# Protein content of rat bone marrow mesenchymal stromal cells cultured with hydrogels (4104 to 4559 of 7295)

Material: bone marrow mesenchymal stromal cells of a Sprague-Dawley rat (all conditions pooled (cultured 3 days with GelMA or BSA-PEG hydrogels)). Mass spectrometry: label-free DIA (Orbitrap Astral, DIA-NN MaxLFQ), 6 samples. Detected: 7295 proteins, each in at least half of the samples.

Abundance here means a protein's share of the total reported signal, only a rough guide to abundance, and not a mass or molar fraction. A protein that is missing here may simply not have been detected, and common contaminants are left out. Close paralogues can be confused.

Ptpn12 (Tyrosine-protein phosphatase non-receptor type 12) — 18 ppm
Mak16 (Protein MAK16 homolog) — 18 ppm
Tgfbi (Transforming growth factor-beta-induced protein ig-h3) — 18 ppm
Tgfbr3 (Transforming growth factor beta receptor type 3) — 18 ppm
Zc3hav1 (Zinc finger CCCH-type containing, antiviral 1) — 18 ppm
Cryzl1 (Crystallin zeta like 1) — 18 ppm
Edc3 (Enhancer of mRNA-decapping protein 3) — 18 ppm
Babam2 (BRISC and BRCA1-A complex member 2) — 18 ppm
Dock9 (Dedicator of cytokinesis 9) — 18 ppm
Wipi2 (WD repeat domain phosphoinositide-interacting protein 2) — 18 ppm
Anxa8 (Annexin A8) — 18 ppm
Chst12 (Carbohydrate sulfotransferase) — 18 ppm
Tmem192 (Transmembrane protein 192) — 18 ppm
Slc9a1 (Sodium/hydrogen exchanger 1) — 18 ppm
Ndrg3 (Protein NDRG3) — 18 ppm
Atp2b4 (Plasma membrane calcium-transporting ATPase 4) — 18 ppm
Emc3 (ER membrane protein complex subunit 3) — 18 ppm
Dmd (Dystrophin) — 18 ppm
Scrn1 (Secernin-1) — 18 ppm
Gnpda2 (Glucosamine-6-phosphate isomerase) — 18 ppm
Exoc8 (Exocyst complex component 8) — 18 ppm
Card19 (Caspase recruitment domain family, member 19) — 18 ppm
Adam10 (Disintegrin and metalloproteinase domain-containing protein 10) — 18 ppm
Zw10 (Centromere/kinetochore protein zw10 homolog) — 18 ppm
Aif1l (Allograft inflammatory factor 1-like) — 18 ppm
Sil1 (Nucleotide exchange factor SIL1) — 18 ppm
Pak1ip1 (PAK1 interacting protein 1) — 18 ppm
Cog1 (Conserved oligomeric Golgi complex subunit 1) — 18 ppm
Tjap1 (Tight junction associated protein 1) — 18 ppm
Peg3 (Paternally expressed 3) — 18 ppm
Polr2g (DNA-directed RNA polymerase II subunit RPB7) — 18 ppm
Chm (Rab proteins geranylgeranyltransferase component A) — 18 ppm
Vps37c (VPS37C subunit of ESCRT-I) — 18 ppm
Ctcf (Transcriptional repressor CTCF) — 18 ppm
Ndel1 (Nuclear distribution protein nudE-like 1) — 18 ppm
Mcl1 (Induced myeloid leukemia cell differentiation protein Mcl-1 homolog) — 18 ppm
Arhgap5 (Rho GTPase activating protein 5) — 18 ppm
Agpat5 (1-acylglycerol-3-phosphate O-acyltransferase 5) — 18 ppm
Selenon (Selenoprotein N) — 18 ppm
Pecr (Peroxisomal trans-2-enoyl-CoA reductase) — 18 ppm
Mrpl10 (Large ribosomal subunit protein uL10m) — 18 ppm
Mios (Meiosis regulator for oocyte development) — 18 ppm
Usp11 (Ubiquitin carboxyl-terminal hydrolase 11) — 18 ppm
Otud7b (ubiquitinyl hydrolase 1) — 18 ppm
Foxp4 (Forkhead box P4) — 18 ppm
Stbd1 (Starch-binding domain-containing protein 1) — 18 ppm
Txndc15 (Thioredoxin domain-containing protein 15) — 18 ppm
Unc119b (Unc-119 lipid binding chaperone B) — 18 ppm
Abraxas2 (Abraxas 2, BRISC complex subunit) — 18 ppm
Gja5 (Gap junction alpha-5 protein) — 18 ppm
Tanc1 (Tetratricopeptide repeat, ankyrin repeat and coiled-coil containing 1) — 18 ppm
Pbrm1 (Polybromo 1) — 18 ppm
Exoc1 (Exocyst complex component 1) — 18 ppm
Coa7 (Cytochrome c oxidase assembly factor 7) — 18 ppm
Nop14 (NOP14 nucleolar protein) — 18 ppm
Heatr3 (HEAT repeat containing 3) — 18 ppm
Heatr1 (HEAT repeat-containing protein 1) — 18 ppm
Bloc1s1 (Biogenesis of lysosome-related organelles complex 1 subunit 1) — 18 ppm
Acsf3 (Acyl-CoA synthetase family member 3) — 18 ppm
Serpina3l (Serine (or cysteine) peptidase inhibitor, clade A, member 3N) — 18 ppm
Wdr74 (WD repeat domain 74) — 18 ppm
Lrrc41 (Leucine-rich repeat-containing protein 41) — 18 ppm
Tcaf2c (TRPM8 channel associated factor 2C) — 18 ppm
Rbpj (Recombination signal binding protein for immunoglobulin kappa J region) — 17 ppm
Exosc9 (Exosome complex component RRP45) — 17 ppm
Ubfd1 (Ubiquitin family domain containing 1) — 17 ppm
Nelfa (Negative elongation factor complex member A) — 17 ppm
Terf2 (Telomeric repeat-binding factor) — 17 ppm
Piezo1 (Piezo-type mechanosensitive ion channel component 1) — 17 ppm
Hmg20a (High mobility group protein 20A) — 17 ppm
Ube2f (NEDD8-conjugating enzyme UBE2F) — 17 ppm
Tmem209 (Transmembrane protein 209) — 17 ppm
Snf8 (Vacuolar-sorting protein SNF8) — 17 ppm
Armt1 (Damage-control phosphatase ARMT1) — 17 ppm
Gfpt2 (glutamine--fructose-6-phosphate transaminase (isomerizing)) — 17 ppm
Ascc2 (Activating signal cointegrator 1 complex subunit 2) — 17 ppm
Mcm4 (DNA replication licensing factor MCM4) — 17 ppm
Dyrk1a (Dual specificity tyrosine-phosphorylation-regulated kinase 1A) — 17 ppm
Nxt1 (NTF2-related export protein) — 17 ppm
Bsdc1 (BSD domain containing 1) — 17 ppm
Zdhhc5 (Palmitoyltransferase ZDHHC5) — 17 ppm
Pcyt2 (ethanolamine-phosphate cytidylyltransferase) — 17 ppm
Bax (BCL2 associated X, apoptosis regulator) — 17 ppm
Mrps15 (Small ribosomal subunit protein uS15m) — 17 ppm
Tmem205 (Transmembrane protein 205) — 17 ppm
Ube2b (Ubiquitin-conjugating enzyme E2 B) — 17 ppm
Lrch1 (Leucine rich repeats and calponin homology domain containing 1) — 17 ppm
Fam50a (Family with sequence similarity 50, member A) — 17 ppm
Mtres1 (Mitochondrial transcription rescue factor 1) — 17 ppm
Apaf1 (Apoptotic protease-activating factor 1) — 17 ppm
Mapk14 (Mitogen-activated protein kinase 14) — 17 ppm
Stx17 (Syntaxin-17) — 17 ppm
N4bp1 (NEDD4-binding protein 1) — 17 ppm
Ppm1b (Protein phosphatase 1B) — 17 ppm
Wdr11 (WD repeat domain 11) — 17 ppm
D2hgdh (D-2-hydroxyglutarate dehydrogenase, mitochondrial) — 17 ppm
Cpsf1 (Cleavage and polyadenylation specific factor 1) — 17 ppm
Ccdc157 (Coiled-coil domain containing 157) — 17 ppm
Ptpmt1 (Phosphatidylglycerophosphatase and protein-tyrosine phosphatase 1) — 17 ppm
Mepce (RNA methyltransferase) — 17 ppm
Lclat1 (Lysocardiolipin acyltransferase 1) — 17 ppm
Birc6 (Baculoviral IAP repeat-containing 6) — 17 ppm
Fam184a (Family with sequence similarity 184, member A) — 17 ppm
Bcorl1 (BCL6 co-repressor-like 1) — 17 ppm
Atg4b (Cysteine protease ATG4B) — 17 ppm
Rab2b (RAB2B, member RAS oncogene family) — 17 ppm
B3galt6 (Hexosyltransferase) — 17 ppm
Dnajc19 (Mitochondrial import inner membrane translocase subunit TIM14) — 17 ppm
Tspan31 (Tetraspanin-31) — 17 ppm
Tiprl (TIP41-like protein) — 17 ppm
Tmem168 (Transmembrane protein 168) — 17 ppm
Rpp38 (Ribonuclease P/MRP 38 subunit (Human)) — 17 ppm
Exoc6b (Exocyst complex component) — 17 ppm
Tgfbr2 (TGF-beta receptor type-2) — 17 ppm
Ate1 (Arginyl-tRNA--protein transferase 1) — 17 ppm
Tmem179b (Transmembrane protein 179B) — 17 ppm
Cep192 (Centrosomal protein 192) — 17 ppm
Arhgef12 (Rho guanine nucleotide exchange factor 12) — 17 ppm
Lrch3 (Leucine rich repeats and calponin homology domain containing 3) — 17 ppm
Scamp2 (Secretory carrier-associated membrane protein) — 17 ppm
Tmem165 (Putative divalent cation/proton antiporter TMEM165) — 17 ppm
Add3 (Gamma-adducin) — 17 ppm
Rbm6 (RNA binding motif protein 6) — 17 ppm
Echdc1 (Ethylmalonyl-CoA decarboxylase) — 17 ppm
Med19 (Mediator of RNA polymerase II transcription subunit 19) — 17 ppm
G4 (Uncharacterized protein C6orf47 homolog) — 17 ppm
Xpnpep3 (Xaa-Pro aminopeptidase 3) — 17 ppm
Mtr (Methionine synthase) — 17 ppm
Slc35e1 (Solute carrier family 35 member E1) — 17 ppm
Gsta4 (Glutathione S-transferase alpha-4) — 17 ppm
Rhbdd1 (Rhomboid-related protein 4) — 17 ppm
Tbce (Tubulin-specific chaperone E) — 17 ppm
Ppan (Peter pan homolog) — 17 ppm
Nubpl (NUBP iron-sulfur cluster assembly factor like) — 17 ppm
Usp48 (Ubiquitin carboxyl-terminal hydrolase 48) — 17 ppm
Map2k4 (mitogen-activated protein kinase kinase) — 17 ppm
Mrps9 (Mitochondrial ribosomal protein S9) — 17 ppm
Bid (BH3-interacting domain death agonist) — 17 ppm
Mgll (Monoglyceride lipase) — 17 ppm
Ankrd13a (Ankyrin repeat domain 13a) — 17 ppm
Tbl3 (Transducin beta-like protein 3) — 17 ppm
Lars2 (leucine--tRNA ligase) — 17 ppm
Taok2 (non-specific serine/threonine protein kinase) — 17 ppm
Kctd10 (BTB/POZ domain-containing adapter for CUL3-mediated RhoA degradation protein 3) — 17 ppm
Acot13 (Acyl-CoA thioesterase 13) — 17 ppm
Mrpl42 (Large ribosomal subunit protein mL42) — 17 ppm
Pycr3 (Pyrroline-5-carboxylate reductase 3) — 17 ppm
Hccs (Holocytochrome c-type synthase) — 17 ppm
Plxna4 (Plexin A4) — 17 ppm
SLC16A2 (Monocarboxylate transporter 8) — 17 ppm
Kdm3b (Lysine-specific demethylase) — 17 ppm
Ifi35 (Interferon-induced protein 35) — 17 ppm
Nherf2 (Na(+)/H(+) exchange regulatory cofactor NHE-RF) — 17 ppm
Tcn2 (Transcobalamin-2) — 17 ppm
Brd9 (Bromodomain-containing protein 9) — 17 ppm
Dapk3 (Death-associated protein kinase 3) — 17 ppm
Lats1 (non-specific serine/threonine protein kinase) — 17 ppm
Spryd7 (SPRY domain-containing protein 7) — 17 ppm
Nle1 (Notchless protein homolog 1) — 17 ppm
Mink1 (non-specific serine/threonine protein kinase) — 17 ppm
Snip1 (Smad nuclear interacting protein 1) — 17 ppm
ENSRNOG00000064986 (Kinesin motor domain-containing protein) — 17 ppm
Wdr36 (WD repeat domain 36) — 17 ppm
Tbc1d13 (TBC1 domain family, member 13) — 17 ppm
Iws1 (Protein IWS1 homolog) — 16 ppm
Polr3a (DNA-directed RNA polymerase subunit) — 16 ppm
Uqcc6 (Ubiquinol-cytochrome c reductase complex assembly factor 6) — 16 ppm
Dvl2 (Dishevelled segment polarity protein 2) — 16 ppm
Fnbp1 (Formin-binding protein 1) — 16 ppm
Mrtfb (Myocardin related transcription factor B) — 16 ppm
Asf1a (Anti-silencing function 1A histone chaperone) — 16 ppm
Pfkm (ATP-dependent 6-phosphofructokinase) — 16 ppm
Triqk (Triple QxxK/R motif-containing protein) — 16 ppm
Dpp8 (dipeptidyl-peptidase IV) — 16 ppm
Opa3 (Outer mitochondrial membrane lipid metabolism regulator OPA3) — 16 ppm
Nkiras2 (NF-kappa-B inhibitor-interacting Ras-like protein 2) — 16 ppm
Gdap2 (Ganglioside-induced differentiation-associated-protein 2) — 16 ppm
Rpp40 (Ribonuclease P protein subunit p40) — 16 ppm
Hmgb2l1 (High mobility group protein B2) — 16 ppm
Nhlrc2 (NHL repeat containing 2) — 16 ppm
Snx14 (Sorting nexin 14) — 16 ppm
Trappc8 (Trafficking protein particle complex subunit 8) — 16 ppm
Cdk1 (Cyclin-dependent kinase 1) — 16 ppm
Q6AY72 (UPF0449 protein C19orf25 homolog) — 16 ppm
Mier1 (Mesoderm induction early response protein 1) — 16 ppm
Arhgap31 (Rho GTPase activating protein 31) — 16 ppm
Plxna1 (Plexin A1) — 16 ppm
Cilp2 (Cartilage intermediate layer protein 2) — 16 ppm
Elp3 (Elongator complex protein 3) — 16 ppm
Epb41l3 (Erythrocyte membrane protein band 4.1-like 3) — 16 ppm
B3gat3 (Galactosylgalactosylxylosylprotein 3-beta-glucuronosyltransferase) — 16 ppm
Cpe (Carboxypeptidase E) — 16 ppm
Q5U2Q3 (Ester hydrolase C11orf54 homolog) — 16 ppm
Arln (Sarcoplasmic/endoplasmic reticulum calcium ATPase regulator ARLN) — 16 ppm
Cmc4 (C-X9-C motif containing 4) — 16 ppm
Lpcat1 (Lysophosphatidylcholine acyltransferase 1) — 16 ppm
Tmppe (Transmembrane protein with metallophosphoesterase domain) — 16 ppm
Mon1a (Vacuolar fusion protein MON1 homolog) — 16 ppm
Ctso (Cathepsin O) — 16 ppm
Ilkap (ILK associated serine/threonine phosphatase) — 16 ppm
Plxna3 (Plexin-A3) — 16 ppm
Acad11 (Acyl-CoA dehydrogenase family member 11) — 16 ppm
Rpe (Ribulose-phosphate 3-epimerase) — 16 ppm
Wrnip1 (ATPase WRNIP1) — 16 ppm
Cpped1 (Serine/threonine-protein phosphatase CPPED1) — 16 ppm
Ikzf4 (Small ribosomal subunit protein eS26) — 16 ppm
Rftn2 (Raftlin family member 2) — 16 ppm
Ncor2 (Nuclear receptor co-repressor 2) — 16 ppm
Cd302 (CD302 antigen) — 16 ppm
Usp4 (Ubiquitin carboxyl-terminal hydrolase 4) — 16 ppm
Mrpl54 (Large ribosomal subunit protein mL54) — 16 ppm
Rwdd4 (RWD domain-containing protein 4) — 16 ppm
ENSRNOG00000068353 (Transcription elongation factor SPT4) — 16 ppm
Mrpl43 (Large ribosomal subunit protein mL43) — 16 ppm
Nup188 (Nucleoporin NUP188) — 16 ppm
Derpc (Decreased expression in renal and prostate cancer protein) — 16 ppm
Gtf2f1 (General transcription factor IIF subunit 1) — 16 ppm
Txnip (Thioredoxin-interacting protein) — 16 ppm
Trnt1 (tRNA nucleotidyl transferase 1) — 16 ppm
Odr4 (Protein odr-4 homolog) — 16 ppm
Nifk (MKI67 FHA domain-interacting nucleolar phosphoprotein) — 16 ppm
Nfib (Nuclear factor 1) — 16 ppm
Papola (Poly(A) polymerase) — 16 ppm
Rrp15 (RRP15-like protein) — 16 ppm
Rexo4 (RNA exonuclease 4) — 16 ppm
Arfip2 (Arfaptin-2) — 16 ppm
Slc35b3 (Adenosine 3'-phospho 5'-phosphosulfate transporter 2) — 16 ppm
Tmem259 (Transmembrane protein 259) — 16 ppm
A1m (Alpha-1-macroglobulin) — 16 ppm
Eln (Elastin) — 16 ppm
Nudt2 (Bis(5'-nucleosyl)-tetraphosphatase [asymmetrical]) — 16 ppm
Prkcd (Protein kinase C delta type) — 16 ppm
Arid1a (AT-rich interaction domain 1A) — 16 ppm
Smad3 (Mothers against decapentaplegic homolog 3) — 16 ppm
Nectin3 (Nectin cell adhesion molecule 3) — 16 ppm
Rnf14 (RBR-type E3 ubiquitin transferase) — 16 ppm
Galnt3 (Polypeptide N-acetylgalactosaminyltransferase) — 16 ppm
Akr1b8 (Aldo-keto reductase family 1 member B10) — 16 ppm
Bmp2k (BMP-2 inducible kinase) — 16 ppm
Rasa2 (Ras GTPase-activating protein 2) — 16 ppm
Fdft1 (Squalene synthase) — 16 ppm
Utp20 (UTP20 small subunit processome component) — 16 ppm
Man1a2 (alpha-1,2-Mannosidase) — 16 ppm
Polb (DNA polymerase beta) — 16 ppm
Gid8 (GID complex subunit 8 homolog) — 16 ppm
Pno1 (RNA-binding protein PNO1) — 16 ppm
Mfsd5 (Molybdate-anion transporter) — 16 ppm
Mcat (Malonyl-CoA-acyl carrier protein transacylase) — 16 ppm
Foxk1 (Forkhead box K1) — 16 ppm
Pigt (Phosphatidylinositol glycan anchor biosynthesis, class T) — 16 ppm
Hexim1 (Protein HEXIM1) — 16 ppm
Slc35b1 (Solute carrier family 35 member B1) — 16 ppm
Sars2 (serine--tRNA ligase) — 16 ppm
Arhgef18 (Rho/Rac guanine nucleotide exchange factor 18) — 16 ppm
Slc39a13 (Zinc transporter ZIP13) — 16 ppm
Fam111a (FAM111 trypsin like peptidase A) — 16 ppm
Fam98c (Family with sequence similarity 98, member C) — 16 ppm
Otud6b (ubiquitinyl hydrolase 1) — 16 ppm
Senp1 (SUMO specific peptidase 1) — 16 ppm
Gfer (FAD-linked sulfhydryl oxidase ALR) — 16 ppm
Fmnl2 (Formin-like 2) — 16 ppm
Commd5 (COMM domain-containing protein 5) — 16 ppm
Optn (Optineurin) — 16 ppm
Mthfs (5-formyltetrahydrofolate cyclo-ligase) — 16 ppm
Hacl1 (2-hydroxyacyl-CoA lyase 1) — 16 ppm
Pter (N-acetyltaurine hydrolase) — 16 ppm
Nelfe (Negative elongation factor E) — 16 ppm
Tapbp (Tapasin) — 16 ppm
Wdr3 (WD repeat domain 3) — 16 ppm
Selenos (Selenoprotein S) — 16 ppm
Atp5mpl (ATP synthase subunit ATP5MPL, mitochondrial) — 16 ppm
Exosc1 (Exosome component 1) — 16 ppm
Zcchc24 (Zinc finger CCHC-type containing 24) — 16 ppm
Trir (Telomerase RNA component interacting RNase) — 16 ppm
Gga1 (Golgi associated, gamma adaptin ear containing, ARF binding protein 1) — 16 ppm
Elmod2 (ELMO domain containing 2) — 16 ppm
Xrn1 (5'-3' exoribonuclease 1) — 16 ppm
Cpne2 (Copine 2) — 16 ppm
Spg11 (SPG11 vesicle trafficking associated, spatacsin) — 16 ppm
Noc2l (Nucleolar complex protein 2 homolog) — 16 ppm
Ranbp9 (Ran-binding protein 9) — 16 ppm
Cln6 (CLN6, transmembrane ER protein) — 16 ppm
Ndufa3-ps3 (NADH dehydrogenase [ubiquinone] 1 alpha subcomplex subunit 3) — 16 ppm
Tax1bp1 (Tax1-binding protein 1 homolog) — 15 ppm
Cd82 (CD82 antigen) — 15 ppm
Ttn (Titin) — 15 ppm
Pbx2 (PBX homeobox 2) — 15 ppm
Coa4 (Cytochrome c oxidase assembly factor 4 homolog) — 15 ppm
Araf (Serine/threonine-protein kinase A-Raf) — 15 ppm
Tdrd3 (Tudor domain-containing protein 3) — 15 ppm
Slc39a6 (Zinc transporter ZIP6) — 15 ppm
Eefsec (Eukaryotic elongation factor, selenocysteine-tRNA-specific) — 15 ppm
Nfxl1 (Nuclear transcription factor, X-box binding-like 1) — 15 ppm
Gphn (Gephyrin) — 15 ppm
Cdkn1a (Cyclin-dependent kinase inhibitor 1A) — 15 ppm
Yes1 (Tyrosine-protein kinase) — 15 ppm
Igbp1 (Immunoglobulin-binding protein 1) — 15 ppm
Rela (Transcription factor p65) — 15 ppm
Wdr59 (WD repeat domain 59) — 15 ppm
Stag2 (Cohesin subunit SA) — 15 ppm
Dnah17 (Dynein, axonemal, heavy chain 17) — 15 ppm
Dok1 (Docking protein 1) — 15 ppm
Gnao1 (Guanine nucleotide-binding protein G(o) subunit alpha) — 15 ppm
Exoc7 (Exocyst complex component 7) — 15 ppm
Ppat (Amidophosphoribosyltransferase) — 15 ppm
Mrpl57 (Mitochondrial ribosomal protein L57) — 15 ppm
Pkn1 (Serine/threonine-protein kinase N1) — 15 ppm
Ctps2 (CTP synthase 2) — 15 ppm
Chrac1 (Chromatin accessibility complex subunit 1) — 15 ppm
Gcat (Glycine C-acetyltransferase) — 15 ppm
Nubp1 (Cytosolic Fe-S cluster assembly factor NUBP1) — 15 ppm
Nip7 (60S ribosome subunit biogenesis protein NIP7 homolog) — 15 ppm
Gadd45gip1 (Large ribosomal subunit protein mL64) — 15 ppm
Irf2bp1 (Interferon regulatory factor 2 binding protein 1) — 15 ppm
Mbd3 (Methyl-CpG binding domain protein 3) — 15 ppm
Arih1 (RBR-type E3 ubiquitin transferase) — 15 ppm
Ypel5 (Protein yippee-like) — 15 ppm
Bcs1l (Mitochondrial chaperone BCS1) — 15 ppm
Arhgef10 (Rho guanine nucleotide exchange factor 10) — 15 ppm
Slc29a2 (Equilibrative nucleoside transporter 2) — 15 ppm
Itch (E3 ubiquitin-protein ligase) — 15 ppm
Inhba (Inhibin beta A chain) — 15 ppm
Pds5a (Sister chromatid cohesion protein PDS5 homolog A) — 15 ppm
Amfr (Autocrine motility factor receptor) — 15 ppm
Plekha5 (Pleckstrin homology domain containing A5) — 15 ppm
Gask1b (Golgi-associated kinase 1B) — 15 ppm
Ppp4r3b (Protein phosphatase 4, regulatory subunit 3B) — 15 ppm
Pum2 (Pumilio RNA-binding family member 2) — 15 ppm
Snap29 (Synaptosomal-associated protein 29) — 15 ppm
Synpo2 (Synaptopodin 2) — 15 ppm
Fam76b (Protein FAM76B) — 15 ppm
Olfml3 (Olfactomedin-like protein 3) — 15 ppm
Uck1 (Uridine-cytidine kinase) — 15 ppm
Pigk (GPI-anchor transamidase) — 15 ppm
Relch (RAB11 binding and LisH domain, coiled-coil and HEAT repeat containing) — 15 ppm
Abcf1 (ATP binding cassette subfamily F member 1) — 15 ppm
Mcm6 (DNA replication licensing factor MCM6) — 15 ppm
Mtif2 (Translation initiation factor IF-2, mitochondrial) — 15 ppm
Arl6ip6 (ADP-ribosylation factor-like protein 6-interacting protein 6) — 15 ppm
Lyrm1 (LYR motif-containing protein 1) — 15 ppm
Ctif (Cap binding complex dependent translation initiation factor) — 15 ppm
Rapgef2 (Rap guanine nucleotide exchange factor 2) — 15 ppm
Cul4b (Cullin 4B) — 15 ppm
Apip (Methylthioribulose-1-phosphate dehydratase) — 15 ppm
Trip12 (E3 ubiquitin-protein ligase) — 15 ppm
Ints3 (Integrator complex subunit 3) — 15 ppm
Chsy1 (Hexosyltransferase) — 15 ppm
Ralgdsl2 (RAB2, member RAS oncogene family-like) — 15 ppm
Ints11 (Integrator complex subunit 11) — 15 ppm
Eif4e2 (Cholinergic receptor nicotinic gamma subunit) — 15 ppm
Pex19 (Peroxisomal biogenesis factor 19) — 15 ppm
Tmub1 (Transmembrane and ubiquitin-like domain-containing protein 1) — 15 ppm
Fitm2 (Fat storage-inducing transmembrane protein 2) — 15 ppm
Xab2 (Pre-mRNA-splicing factor SYF1) — 15 ppm
Nol11 (Nucleolar protein 11) — 15 ppm
Ddi2 (DNA damage inducible 1 homolog 2) — 15 ppm
Irgq (Immunity-related GTPase Q) — 15 ppm
Polr2d (RNA polymerase II subunit D) — 15 ppm
Slc38a7 (Sodium-coupled neutral amino acid transporter 7) — 15 ppm
Mvk (Mevalonate kinase) — 15 ppm
C1galt1c1 (C1GALT1-specific chaperone 1) — 15 ppm
Plekha1 (Pleckstrin homology domain containing A1) — 15 ppm
Gtf2f2 (General transcription factor IIF subunit 2) — 15 ppm
Nmi (N-myc (and STAT) interactor) — 15 ppm
Taf7 (Transcription initiation factor TFIID subunit 7) — 15 ppm
Entpd1 (Ectonucleoside triphosphate diphosphohydrolase 1) — 15 ppm
Parp12 (Poly (ADP-ribose) polymerase family, member 12) — 15 ppm
Homer3 (Homer scaffold protein 3) — 15 ppm
Setd3 (Actin-histidine N-methyltransferase) — 15 ppm
Nop16 (Nucleolar protein 16) — 15 ppm
St3gal4 (m7GpppX diphosphatase) — 15 ppm
Mnda (Interferon activated gene 204) — 15 ppm
Senp3 (SUMO specific peptidase 3) — 15 ppm
Mettl1 (tRNA (guanine-N(7)-)-methyltransferase) — 15 ppm
Pacs1 (Phosphofurin acidic cluster sorting protein 1) — 15 ppm
Stx4 (Syntaxin 4) — 15 ppm
Iqsec1 (IQ motif and Sec7 domain ArfGEF 1) — 15 ppm
Tmem59 (Transmembrane protein 59) — 15 ppm
Plxna2 (Plexin A2) — 15 ppm
Tox4 (TOX high mobility group box family member 4) — 15 ppm
Hectd1 (E3 ubiquitin-protein ligase) — 15 ppm
Tcaf1 (TRPM8 channel-associated factor 1) — 15 ppm
Scrn3 (Secernin 3) — 15 ppm
Kcmf1 (E3 ubiquitin-protein ligase KCMF1) — 15 ppm
Ntaq1 (Protein N-terminal glutamine amidohydrolase) — 15 ppm
Lipa (Lipase) — 15 ppm
Fastkd2 (FAST kinase domains 2) — 15 ppm
Adamtsl1 (ADAMTS-like 1) — 15 ppm
Trim5 (Tripartite motif-containing protein 5) — 15 ppm
Ext2 (Exostosin glycosyltransferase 2) — 15 ppm
Wdr91 (WD repeat-containing protein 91) — 15 ppm
Fn3krp (protein-ribulosamine 3-kinase) — 15 ppm
Zc3h7a (Zinc finger CCCH type containing 7 A) — 15 ppm
Ctdp1 (protein-serine/threonine phosphatase) — 15 ppm
Atad2b (ATPase family, AAA domain containing 2B) — 14 ppm
Atp2c1 (Calcium-transporting ATPase type 2C member 1) — 14 ppm
Alad (Delta-aminolevulinic acid dehydratase) — 14 ppm
Abhd10 (Palmitoyl-protein thioesterase ABHD10, mitochondrial) — 14 ppm
Cdk6 (Cyclin-dependent kinase 6) — 14 ppm
Cttnbp2nl (CTTNBP2 N-terminal like) — 14 ppm
Lman2l (Lectin, mannose-binding 2-like) — 14 ppm
Mrps30 (Mitochondrial ribosomal protein S30) — 14 ppm
Samhd1 (Deoxynucleoside triphosphate triphosphohydrolase SAMHD1) — 14 ppm
Atpaf2 (ATP synthase mitochondrial F1 complex assembly factor 2) — 14 ppm
Mrpl49 (Large ribosomal subunit protein mL49) — 14 ppm
Ramac (RNA guanine-7 methyltransferase activating subunit) — 14 ppm
Slc23a2 (Solute carrier family 23 member 2) — 14 ppm
Emc6 (ER membrane protein complex subunit 6) — 14 ppm
Atg9a (Autophagy-related protein 9A) — 14 ppm
Ecsit (Evolutionarily conserved signaling intermediate in Toll pathway, mitochondrial) — 14 ppm
Nt5c3a (5'-nucleotidase) — 14 ppm
Phlda3 (Pleckstrin homology-like domain family A member 3) — 14 ppm
Wdr75 (WD repeat domain 75) — 14 ppm
Irf3 (Interferon regulatory factor 3) — 14 ppm
Cabin1 (Calcineurin-binding protein cabin-1) — 14 ppm
Rasal2 (RAS protein activator like 2) — 14 ppm
Sacs (Sacsin molecular chaperone) — 14 ppm
Atf7 (Cyclic AMP-dependent transcription factor ATF-7) — 14 ppm
Hmg20b (High mobility group 20 B) — 14 ppm
Crnkl1 (Crooked neck-like protein 1) — 14 ppm
Lmbrd1 (Lysosomal cobalamin transport escort protein LMBD1) — 14 ppm
Ube2q1 (Ubiquitin conjugating enzyme E2 Q1) — 14 ppm
Rb1cc1 (RB1-inducible coiled-coil 1) — 14 ppm
Plekha7 (Pleckstrin homology domain containing A7) — 14 ppm
Ptgr1 (Prostaglandin reductase 1) — 14 ppm
Smchd1 (Structural maintenance of chromosomes flexible hinge domain containing 1) — 14 ppm
Pten (Phosphatidylinositol 3,4,5-trisphosphate 3-phosphatase and dual-specificity protein phosphatase PTEN) — 14 ppm
Smurf2 (E3 ubiquitin-protein ligase) — 14 ppm
Ubp1 (Upstream binding protein 1) — 14 ppm
Aspscr1 (ASPSCR1 tether for SLC2A4, UBX domain containing) — 14 ppm
Mafg (Transcription factor MafG) — 14 ppm
Ralgapb (Ral GTPase activating protein non-catalytic subunit beta) — 14 ppm
Ttc7a (Tetratricopeptide repeat domain 7A) — 14 ppm
Mgst1 (Microsomal glutathione S-transferase 1) — 14 ppm
Cygb (Cytoglobin) — 14 ppm
Ngly1 (Peptide-N(4)-(N-acetyl-beta-glucosaminyl)asparagine amidase) — 14 ppm
Commd7 (COMM domain containing 7) — 14 ppm
Frg1 (FSHD region gene 1) — 14 ppm
Ebf3 (EBF transcription factor 3) — 14 ppm
Clu (Clusterin) — 14 ppm
Nrm (Nurim) — 14 ppm
F8a1 (40-kDa huntingtin-associated protein) — 14 ppm
Rarres2 (Retinoic acid receptor responder protein 2) — 14 ppm
Nagpa (N-acetylglucosamine-1-phosphodiester alpha-N-acetylglucosaminidase) — 14 ppm
Utp4 (Cirrhosis, autosomal recessive 1A (Human)) — 14 ppm
Becn1 (Beclin-1) — 14 ppm
Erg28 (Ergosterol biosynthesis 28 homolog) — 14 ppm
Tmem47 (Transmembrane protein 47) — 14 ppm
Ankrd46 (Ankyrin repeat domain-containing protein 46) — 14 ppm
Mob1a (MOB kinase activator 1A) — 14 ppm
Cc2d1a (Coiled-coil and C2 domain-containing protein 1A) — 14 ppm
Mib1 (RING-type E3 ubiquitin transferase) — 14 ppm
Mmp19 (Matrix metallopeptidase 19) — 14 ppm
Clybl (Citramalyl-CoA lyase, mitochondrial) — 14 ppm
Ppp1r2 (Protein phosphatase inhibitor 2) — 14 ppm
Spg7 (Mitochondrial inner membrane m-AAA protease component paraplegin) — 14 ppm